# Rattus norvegicus Ngef (Ephexin-1)

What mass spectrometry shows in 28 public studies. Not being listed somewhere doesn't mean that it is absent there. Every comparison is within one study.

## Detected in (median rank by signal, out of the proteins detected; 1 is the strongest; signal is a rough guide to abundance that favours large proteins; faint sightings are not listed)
* lateral septum; #390 of 3800 (1 study)
* nucleus accumbens; #1000 of 5900 (2 studies, 910 to 1100)
* frontal cortex; #1100 of 5800 (2 studies, 990 to 1200)
* INS-1E cells; #1600 of 10000 (1 study)
* neocortex; #950 of 3300 (1 study)
* cerebral cortex; #1100 of 3900 (1 study)
* medial prefrontal cortex; #1300 of 4500 (1 study)
* medial amygdala; #1500 of 4500 (1 study)
* brain; #1300 of 3100 (6 studies, 690 to 2600)
* hippocampus; #1800 of 4600 (8 studies, middle half 1400 to 2400)
* cortical neurons; #2500 of 4700 (1 study)
* testis; #2000 of 2800 (1 study)
* liver; #2800 of 4600 (3 studies, 2200 to 4900)
* spinal cord; #3500 of 5700 (2 studies, 2400 to 4500)

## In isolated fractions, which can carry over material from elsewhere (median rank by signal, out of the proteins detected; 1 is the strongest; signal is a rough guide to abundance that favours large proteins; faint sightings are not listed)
* INS-1E cells, cytoplasm; #920 of 6800 (1 study)
* striatum, membranes; #590 of 2400 (1 study)
* frontal cortex, synaptosomes; #1300 of 6700 (1 study)

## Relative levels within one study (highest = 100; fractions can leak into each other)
* brain 100, liver 10
* fractions of INS-1E cells: cytoplasm 100, whole 43, nucleus 9, membranes 6

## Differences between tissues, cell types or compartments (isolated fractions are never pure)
* cytoplasm vs total lysate [Rattus norvegicus INS-1E cells]: 1.8× higher (n=3)
* membrane fraction vs total lysate [Rattus norvegicus INS-1E cells]: 8× lower (n=3)
* nucleus vs total lysate [Rattus norvegicus INS-1E cells]: 5.1× lower (n=3)
* liver vs brain [Rattus norvegicus]: 11× lower (n=8, technical repeats)